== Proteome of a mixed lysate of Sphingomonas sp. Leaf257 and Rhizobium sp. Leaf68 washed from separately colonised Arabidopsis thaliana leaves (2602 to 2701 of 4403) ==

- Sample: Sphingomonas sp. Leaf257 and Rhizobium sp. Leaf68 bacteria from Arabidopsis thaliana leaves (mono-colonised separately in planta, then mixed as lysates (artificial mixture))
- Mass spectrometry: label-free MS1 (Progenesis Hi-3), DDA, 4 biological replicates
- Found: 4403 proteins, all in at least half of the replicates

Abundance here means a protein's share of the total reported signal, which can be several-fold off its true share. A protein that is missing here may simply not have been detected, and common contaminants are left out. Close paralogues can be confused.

{"Rank": 2602, "Gene or accession": "1736309.3.peg.180", "Protein name": "UPF0118 membrane protein Mext_3812", "Matched species": "Sphingomonas sp. Leaf257", "Share (ppm)": 21}
{"Rank": 2603, "Gene or accession": "1736309.3.peg.2507", "Protein name": "Glycosyltransferase", "Matched species": "Sphingomonas sp. Leaf257", "Share (ppm)": 21}
{"Rank": 2604, "Gene or accession": "1736309.3.peg.455", "Protein name": "hypothetical protein", "Matched species": "Sphingomonas sp. Leaf257", "Share (ppm)": 21}
{"Rank": 2605, "Gene or accession": "1736309.3.peg.1745", "Protein name": "Diaminopimelate decarboxylase (EC 4.1.1.20)", "Matched species": "Sphingomonas sp. Leaf257", "Share (ppm)": 21}
{"Rank": 2606, "Gene or accession": "1736309.3.peg.889", "Protein name": "hypothetical protein", "Matched species": "Sphingomonas sp. Leaf257", "Share (ppm)": 21}
{"Rank": 2607, "Gene or accession": "1736309.3.peg.1830", "Protein name": "Lactoylglutathione lyase and related lyases", "Matched species": "Sphingomonas sp. Leaf257", "Share (ppm)": 21}
{"Rank": 2608, "Gene or accession": "1736309.3.peg.534", "Protein name": "Zinc-regulated outer membrane receptor", "Matched species": "Sphingomonas sp. Leaf257", "Share (ppm)": 21}
{"Rank": 2609, "Gene or accession": "1736309.3.peg.490", "Protein name": "Inner membrane protein YihY, formerly thought to be RNase BN", "Matched species": "Sphingomonas sp. Leaf257", "Share (ppm)": 21}
{"Rank": 2610, "Gene or accession": "1736231.3.peg.4503", "Protein name": "Enoyl-CoA hydratase [isoleucine degradation] (EC 4.2.1.17) / 3-hydroxyacyl-CoA dehydrogenase (EC 1.1.1.35) / 3-hydroxybutyryl-CoA epimerase (EC 5.1.2.3)", "Matched species": "Rhizobium sp. Leaf68", "Share (ppm)": 21}
{"Rank": 2611, "Gene or accession": "1736309.3.peg.3509", "Protein name": "Spermidine synthase (EC 2.5.1.16)", "Matched species": "Sphingomonas sp. Leaf257", "Share (ppm)": 21}
{"Rank": 2612, "Gene or accession": "1736231.3.peg.58", "Protein name": "Beta-mannosidase (EC 3.2.1.25)", "Matched species": "Rhizobium sp. Leaf68", "Share (ppm)": 21}
{"Rank": 2613, "Gene or accession": "1736309.3.peg.3664", "Protein name": "SOS-response repressor and protease LexA (EC 3.4.21.88)", "Matched species": "Sphingomonas sp. Leaf257", "Share (ppm)": 21}
{"Rank": 2614, "Gene or accession": "1736231.3.peg.3931", "Protein name": "Phosphocarrier protein, nitrogen regulation associated", "Matched species": "Rhizobium sp. Leaf68", "Share (ppm)": 21}
{"Rank": 2615, "Gene or accession": "1736309.3.peg.3739", "Protein name": "Glycosyltransferase", "Matched species": "Sphingomonas sp. Leaf257", "Share (ppm)": 21}
{"Rank": 2616, "Gene or accession": "1736309.3.peg.3729", "Protein name": "hypothetical protein", "Matched species": "Sphingomonas sp. Leaf257", "Share (ppm)": 21}
{"Rank": 2617, "Gene or accession": "1736309.3.peg.2966", "Protein name": "Integration host factor alpha subunit", "Matched species": "Sphingomonas sp. Leaf257", "Share (ppm)": 21}
{"Rank": 2618, "Gene or accession": "1736231.3.peg.801", "Protein name": "Oxidoreductase, short-chain dehydrogenase/reductase family", "Matched species": "Rhizobium sp. Leaf68", "Share (ppm)": 21}
{"Rank": 2619, "Gene or accession": "1736309.3.peg.209", "Protein name": "Phosphatidylserine decarboxylase (EC 4.1.1.65)", "Matched species": "Sphingomonas sp. Leaf257", "Share (ppm)": 21}
{"Rank": 2620, "Gene or accession": "1736309.3.peg.3732", "Protein name": "N-acetylglucosamine-6-phosphate deacetylase (EC 3.5.1.25)", "Matched species": "Sphingomonas sp. Leaf257", "Share (ppm)": 21}
{"Rank": 2621, "Gene or accession": "1736309.3.peg.2964", "Protein name": "Phosphate:acyl-ACP acyltransferase PlsX (EC 2.3.1.n2)", "Matched species": "Sphingomonas sp. Leaf257", "Share (ppm)": 21}
{"Rank": 2622, "Gene or accession": "1736231.3.peg.1785", "Protein name": "FIG139612: Possible conserved membrane protein", "Matched species": "Rhizobium sp. Leaf68", "Share (ppm)": 21}
{"Rank": 2623, "Gene or accession": "1736309.3.peg.1501", "Protein name": "Trehalase (EC 3.2.1.28)", "Matched species": "Sphingomonas sp. Leaf257", "Share (ppm)": 21}
{"Rank": 2624, "Gene or accession": "1736309.3.peg.1467", "Protein name": "D-mannonate oxidoreductase (EC 1.1.1.57)", "Matched species": "Sphingomonas sp. Leaf257", "Share (ppm)": 21}
{"Rank": 2625, "Gene or accession": "1736231.3.peg.3835", "Protein name": "Acetoacetyl-CoA reductase (EC 1.1.1.36)", "Matched species": "Rhizobium sp. Leaf68", "Share (ppm)": 21}
{"Rank": 2626, "Gene or accession": "1736309.3.peg.3913", "Protein name": "hypothetical protein", "Matched species": "Sphingomonas sp. Leaf257", "Share (ppm)": 21}
{"Rank": 2627, "Gene or accession": "1736231.3.peg.1372", "Protein name": "Efflux ABC transporter, permease/ATP-binding protein", "Matched species": "Rhizobium sp. Leaf68", "Share (ppm)": 21}
{"Rank": 2628, "Gene or accession": "1736231.3.peg.3411", "Protein name": "2-hydroxymuconic semialdehyde hydrolase (EC 3.7.1.9)", "Matched species": "Rhizobium sp. Leaf68", "Share (ppm)": 21}
{"Rank": 2629, "Gene or accession": "1736231.3.peg.3158", "Protein name": "Peptide chain release factor 3", "Matched species": "Rhizobium sp. Leaf68", "Share (ppm)": 21}
{"Rank": 2630, "Gene or accession": "1736231.3.peg.4505", "Protein name": "3-ketoacyl-CoA thiolase (EC 2.3.1.16) @ Acetyl-CoA acetyltransferase (EC 2.3.1.9)", "Matched species": "Rhizobium sp. Leaf68", "Share (ppm)": 21}
{"Rank": 2631, "Gene or accession": "1736309.3.peg.1236", "Protein name": "hypothetical protein", "Matched species": "Sphingomonas sp. Leaf257", "Share (ppm)": 20}
{"Rank": 2632, "Gene or accession": "1736231.3.peg.3890", "Protein name": "16S rRNA (cytosine(967)-C(5))-methyltransferase (EC 2.1.1.176)", "Matched species": "Rhizobium sp. Leaf68", "Share (ppm)": 20}
{"Rank": 2633, "Gene or accession": "1736309.3.peg.4022", "Protein name": "Methionine aminopeptidase (EC 3.4.11.18)", "Matched species": "Sphingomonas sp. Leaf257", "Share (ppm)": 20}
{"Rank": 2634, "Gene or accession": "1736309.3.peg.3531", "Protein name": "5'-nucleotidase SurE (EC 3.1.3.5)", "Matched species": "Sphingomonas sp. Leaf257", "Share (ppm)": 20}
{"Rank": 2635, "Gene or accession": "1736309.3.peg.3835", "Protein name": "Cytochrome oxidase biogenesis protein Surf1, facilitates heme A insertion", "Matched species": "Sphingomonas sp. Leaf257", "Share (ppm)": 20}
{"Rank": 2636, "Gene or accession": "1736231.3.peg.1285", "Protein name": "hypothetical protein", "Matched species": "Rhizobium sp. Leaf68", "Share (ppm)": 20}
{"Rank": 2637, "Gene or accession": "1736309.3.peg.3917", "Protein name": "Phosphohistidine phosphatase SixA", "Matched species": "Sphingomonas sp. Leaf257", "Share (ppm)": 20}
{"Rank": 2638, "Gene or accession": "1736231.3.peg.2282", "Protein name": "hypothetical protein", "Matched species": "Rhizobium sp. Leaf68", "Share (ppm)": 20}
{"Rank": 2639, "Gene or accession": "1736231.3.peg.2578", "Protein name": "hypothetical protein", "Matched species": "Rhizobium sp. Leaf68", "Share (ppm)": 20}
{"Rank": 2640, "Gene or accession": "1736231.3.peg.1505", "Protein name": "Uncharacterized MFS-type transporter", "Matched species": "Rhizobium sp. Leaf68", "Share (ppm)": 20}
{"Rank": 2641, "Gene or accession": "1736231.3.peg.4620", "Protein name": "Proton/glutamate symporter @ Sodium/glutamate symporter", "Matched species": "Rhizobium sp. Leaf68", "Share (ppm)": 20}
{"Rank": 2642, "Gene or accession": "1736231.3.peg.1340", "Protein name": "", "Matched species": "Rhizobium sp. Leaf68", "Share (ppm)": 20}
{"Rank": 2643, "Gene or accession": "1736231.3.peg.168", "Protein name": "Conserved hypothetical protein probably involved in sulfate reduction", "Matched species": "Rhizobium sp. Leaf68", "Share (ppm)": 20}
{"Rank": 2644, "Gene or accession": "1736231.3.peg.3154", "Protein name": "Thymidine phosphorylase (EC 2.4.2.4)", "Matched species": "Rhizobium sp. Leaf68", "Share (ppm)": 20}
{"Rank": 2645, "Gene or accession": "1736231.3.peg.329", "Protein name": "hypothetical protein", "Matched species": "Rhizobium sp. Leaf68", "Share (ppm)": 20}
{"Rank": 2646, "Gene or accession": "1736231.3.peg.3466", "Protein name": "", "Matched species": "Rhizobium sp. Leaf68", "Share (ppm)": 20}
{"Rank": 2647, "Gene or accession": "1736231.3.peg.3137", "Protein name": "Diadenosine tetraphosphate (Ap4A) hydrolase and other HIT family hydrolases", "Matched species": "Rhizobium sp. Leaf68", "Share (ppm)": 20}
{"Rank": 2648, "Gene or accession": "1736309.3.peg.1027", "Protein name": "Gll4423 protein", "Matched species": "Sphingomonas sp. Leaf257", "Share (ppm)": 20}
{"Rank": 2649, "Gene or accession": "1736231.3.peg.1799", "Protein name": "tRNA (cytidine(34)-2'-O)-methyltransferase (EC 2.1.1.207)", "Matched species": "Rhizobium sp. Leaf68", "Share (ppm)": 20}
{"Rank": 2650, "Gene or accession": "1736231.3.peg.2540", "Protein name": "Glucosamine-6-phosphate deaminase [isomerizing], alternative (EC 3.5.99.6)", "Matched species": "Rhizobium sp. Leaf68", "Share (ppm)": 20}
{"Rank": 2651, "Gene or accession": "1736309.3.peg.4028", "Protein name": "Uncharacterized MFS-type transporter", "Matched species": "Sphingomonas sp. Leaf257", "Share (ppm)": 20}
{"Rank": 2652, "Gene or accession": "1736231.3.peg.1747", "Protein name": "hypothetical protein", "Matched species": "Rhizobium sp. Leaf68", "Share (ppm)": 20}
{"Rank": 2653, "Gene or accession": "1736231.3.peg.4607", "Protein name": "hypothetical protein", "Matched species": "Rhizobium sp. Leaf68", "Share (ppm)": 20}
{"Rank": 2654, "Gene or accession": "1736231.3.peg.1608", "Protein name": "3'(2'),5'-bisphosphate nucleotidase (EC 3.1.3.7)", "Matched species": "Rhizobium sp. Leaf68", "Share (ppm)": 20}
{"Rank": 2655, "Gene or accession": "1736231.3.peg.4016", "Protein name": "probable sufite oxidase (EC 1.8.3.1)", "Matched species": "Rhizobium sp. Leaf68", "Share (ppm)": 20}
{"Rank": 2656, "Gene or accession": "1736309.3.peg.3745", "Protein name": "Alpha-1,2-mannosidase", "Matched species": "Sphingomonas sp. Leaf257", "Share (ppm)": 20}
{"Rank": 2657, "Gene or accession": "1736231.3.peg.1742", "Protein name": "2-dehydro-3-deoxygluconokinase (EC 2.7.1.45)", "Matched species": "Rhizobium sp. Leaf68", "Share (ppm)": 20}
{"Rank": 2658, "Gene or accession": "1736309.3.peg.4066", "Protein name": "Two-component system sensor histidine kinase SMc02367", "Matched species": "Sphingomonas sp. Leaf257", "Share (ppm)": 20}
{"Rank": 2659, "Gene or accession": "1736231.3.peg.3162", "Protein name": "hypothetical protein", "Matched species": "Rhizobium sp. Leaf68", "Share (ppm)": 20}
{"Rank": 2660, "Gene or accession": "1736309.3.peg.2187", "Protein name": "Mannose-1-phosphate guanylyltransferase (EC 2.7.7.13) / Mannose-6-phosphate isomerase (EC 5.3.1.8)", "Matched species": "Sphingomonas sp. Leaf257", "Share (ppm)": 20}
{"Rank": 2661, "Gene or accession": "1736231.3.peg.3795", "Protein name": "D-2-hydroxyglutarate dehydrogenase (EC 1.1.99.2)", "Matched species": "Rhizobium sp. Leaf68", "Share (ppm)": 20}
{"Rank": 2662, "Gene or accession": "1736231.3.peg.2987", "Protein name": "Oxidoreductase, short-chain dehydrogenase/reductase family", "Matched species": "Rhizobium sp. Leaf68", "Share (ppm)": 20}
{"Rank": 2663, "Gene or accession": "1736309.3.peg.1223", "Protein name": "hypothetical protein", "Matched species": "Sphingomonas sp. Leaf257", "Share (ppm)": 20}
{"Rank": 2664, "Gene or accession": "1736309.3.peg.81", "Protein name": "hypothetical protein", "Matched species": "Sphingomonas sp. Leaf257", "Share (ppm)": 20}
{"Rank": 2665, "Gene or accession": "1736309.3.peg.2997", "Protein name": "Acyl-CoA:1-acyl-sn-glycerol-3-phosphate acyltransferase (EC 2.3.1.51)", "Matched species": "Sphingomonas sp. Leaf257", "Share (ppm)": 20}
{"Rank": 2666, "Gene or accession": "1736231.3.peg.3633", "Protein name": "Peptidase, T4 family", "Matched species": "Rhizobium sp. Leaf68", "Share (ppm)": 20}
{"Rank": 2667, "Gene or accession": "1736231.3.peg.3180", "Protein name": "LSU ribosomal protein L32p @ LSU ribosomal protein L32p, zinc-independent", "Matched species": "Rhizobium sp. Leaf68", "Share (ppm)": 20}
{"Rank": 2668, "Gene or accession": "1736309.3.peg.3354", "Protein name": "Shikimate kinase I (EC 2.7.1.71)", "Matched species": "Sphingomonas sp. Leaf257", "Share (ppm)": 20}
{"Rank": 2669, "Gene or accession": "1736231.3.peg.2891", "Protein name": "hypothetical protein", "Matched species": "Rhizobium sp. Leaf68", "Share (ppm)": 20}
{"Rank": 2670, "Gene or accession": "1736231.3.peg.1517", "Protein name": "Z-ring-associated protein ZapA", "Matched species": "Rhizobium sp. Leaf68", "Share (ppm)": 20}
{"Rank": 2671, "Gene or accession": "1736231.3.peg.2694", "Protein name": "Dihydrolipoamide dehydrogenase of branched-chain alpha-keto acid dehydrogenase (EC 1.8.1.4)", "Matched species": "Rhizobium sp. Leaf68", "Share (ppm)": 19}
{"Rank": 2672, "Gene or accession": "1736231.3.peg.4546", "Protein name": "Phosphate ABC transporter, permease protein PstC (TC 3.A.1.7.1)", "Matched species": "Rhizobium sp. Leaf68", "Share (ppm)": 19}
{"Rank": 2673, "Gene or accession": "1736309.3.peg.3280", "Protein name": "Holliday junction ATP-dependent DNA helicase RuvA (EC 3.6.4.12)", "Matched species": "Sphingomonas sp. Leaf257", "Share (ppm)": 19}
{"Rank": 2674, "Gene or accession": "1736231.3.peg.1760", "Protein name": "Anthranilate synthase, aminase component (EC 4.1.3.27) / Anthranilate synthase, amidotransferase component (EC 4.1.3.27)", "Matched species": "Rhizobium sp. Leaf68", "Share (ppm)": 19}
{"Rank": 2675, "Gene or accession": "1736309.3.peg.683", "Protein name": "FIG043197: Inositol monophosphatase family protein", "Matched species": "Sphingomonas sp. Leaf257", "Share (ppm)": 19}
{"Rank": 2676, "Gene or accession": "1736231.3.peg.1093", "Protein name": "Hypothetical protein DUF2948", "Matched species": "Rhizobium sp. Leaf68", "Share (ppm)": 19}
{"Rank": 2677, "Gene or accession": "1736231.3.peg.2764", "Protein name": "Predicted rhamnulose-1-phosphate aldolase (EC 4.1.2.19) / Predicted lactaldehyde dehydrogenase (EC 1.2.1.22)", "Matched species": "Rhizobium sp. Leaf68", "Share (ppm)": 19}
{"Rank": 2678, "Gene or accession": "1736231.3.peg.3768", "Protein name": "Bll0480 protein", "Matched species": "Rhizobium sp. Leaf68", "Share (ppm)": 19}
{"Rank": 2679, "Gene or accession": "1736231.3.peg.3098", "Protein name": "Methylglyoxal synthase (EC 4.2.3.3)", "Matched species": "Rhizobium sp. Leaf68", "Share (ppm)": 19}
{"Rank": 2680, "Gene or accession": "1736231.3.peg.2413", "Protein name": "Uncharacterized monothiol glutaredoxin ycf64-like", "Matched species": "Rhizobium sp. Leaf68", "Share (ppm)": 19}
{"Rank": 2681, "Gene or accession": "1736231.3.peg.4051", "Protein name": "hypothetical protein", "Matched species": "Rhizobium sp. Leaf68", "Share (ppm)": 19}
{"Rank": 2682, "Gene or accession": "1736309.3.peg.1514", "Protein name": "Ribosomal protein L11 methyltransferase", "Matched species": "Sphingomonas sp. Leaf257", "Share (ppm)": 19}
{"Rank": 2683, "Gene or accession": "1736231.3.peg.553", "Protein name": "SSU rRNA (adenine(1518)-N(6)/adenine(1519)-N(6))-dimethyltransferase (EC 2.1.1.182)", "Matched species": "Rhizobium sp. Leaf68", "Share (ppm)": 19}
{"Rank": 2684, "Gene or accession": "1736231.3.peg.2203", "Protein name": "NAD kinase (EC 2.7.1.23)", "Matched species": "Rhizobium sp. Leaf68", "Share (ppm)": 19}
{"Rank": 2685, "Gene or accession": "1736231.3.peg.4117", "Protein name": "hypothetical protein", "Matched species": "Rhizobium sp. Leaf68", "Share (ppm)": 19}
{"Rank": 2686, "Gene or accession": "1736309.3.peg.949", "Protein name": "Flagellin protein FlaA", "Matched species": "Sphingomonas sp. Leaf257", "Share (ppm)": 19}
{"Rank": 2687, "Gene or accession": "1736231.3.peg.3280", "Protein name": "ABC transporter, ATP-binding protein (cluster 1, maltose/g3p/polyamine/iron)", "Matched species": "Rhizobium sp. Leaf68", "Share (ppm)": 19}
{"Rank": 2688, "Gene or accession": "1736309.3.peg.2488", "Protein name": "Molybdopterin synthase catalytic subunit MoaE (EC 2.8.1.12)", "Matched species": "Sphingomonas sp. Leaf257", "Share (ppm)": 19}
{"Rank": 2689, "Gene or accession": "1736309.3.peg.2944", "Protein name": "FIG110192: hypothetical protein", "Matched species": "Sphingomonas sp. Leaf257", "Share (ppm)": 19}
{"Rank": 2690, "Gene or accession": "1736309.3.peg.3284", "Protein name": "hypothetical protein", "Matched species": "Sphingomonas sp. Leaf257", "Share (ppm)": 19}
{"Rank": 2691, "Gene or accession": "1736231.3.peg.974", "Protein name": "2-dehydro-3-deoxygalactonokinase (EC 2.7.1.58)", "Matched species": "Rhizobium sp. Leaf68", "Share (ppm)": 19}
{"Rank": 2692, "Gene or accession": "1736309.3.peg.2613", "Protein name": "hypothetical protein", "Matched species": "Sphingomonas sp. Leaf257", "Share (ppm)": 19}
{"Rank": 2693, "Gene or accession": "1736231.3.peg.3135", "Protein name": "Nucleoid-associated protein YaaK", "Matched species": "Rhizobium sp. Leaf68", "Share (ppm)": 19}
{"Rank": 2694, "Gene or accession": "1736309.3.peg.2337", "Protein name": "23S rRNA (uracil(1939)-C(5))-methyltransferase (EC 2.1.1.190)", "Matched species": "Sphingomonas sp. Leaf257", "Share (ppm)": 19}
{"Rank": 2695, "Gene or accession": "1736309.3.peg.2120", "Protein name": "hypothetical protein", "Matched species": "Sphingomonas sp. Leaf257", "Share (ppm)": 19}
{"Rank": 2696, "Gene or accession": "1736309.3.peg.2528", "Protein name": "hypothetical protein", "Matched species": "Sphingomonas sp. Leaf257", "Share (ppm)": 19}
{"Rank": 2697, "Gene or accession": "1736231.3.peg.166", "Protein name": "Oxidoreductase probably involved in sulfite reduction", "Matched species": "Rhizobium sp. Leaf68", "Share (ppm)": 19}
{"Rank": 2698, "Gene or accession": "1736231.3.peg.2412", "Protein name": "Putative polysaccharide deacetylase", "Matched species": "Rhizobium sp. Leaf68", "Share (ppm)": 19}
{"Rank": 2699, "Gene or accession": "1736309.3.peg.3230", "Protein name": "Domain often clustered or fused with uracil-DNA glycosylase / Uracil-DNA glycosylase, putative family 6 (EC 3.2.2.27)", "Matched species": "Sphingomonas sp. Leaf257", "Share (ppm)": 19}
{"Rank": 2700, "Gene or accession": "1736309.3.peg.791", "Protein name": "Enoyl-CoA hydratase (EC 4.2.1.17)", "Matched species": "Sphingomonas sp. Leaf257", "Share (ppm)": 19}
{"Rank": 2701, "Gene or accession": "1736309.3.peg.2993", "Protein name": "hypothetical protein", "Matched species": "Sphingomonas sp. Leaf257", "Share (ppm)": 19}